== Heat shock protein SSA2 (SSA2) in Candida albicans [P46587] ==

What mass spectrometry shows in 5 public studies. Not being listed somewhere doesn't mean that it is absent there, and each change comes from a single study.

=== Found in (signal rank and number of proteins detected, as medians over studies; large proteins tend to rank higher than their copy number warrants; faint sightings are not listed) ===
* bone marrow-derived macrophages (Mus musculus with Candida albicans): #50 of 9300 (1 study)
* cultured cells: #79 of 3600 (3 studies, 67 to 110)

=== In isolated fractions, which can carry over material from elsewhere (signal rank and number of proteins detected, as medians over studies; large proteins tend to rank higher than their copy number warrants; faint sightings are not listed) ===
* cultured cells, mitochondria: #120 of 2000 (1 study)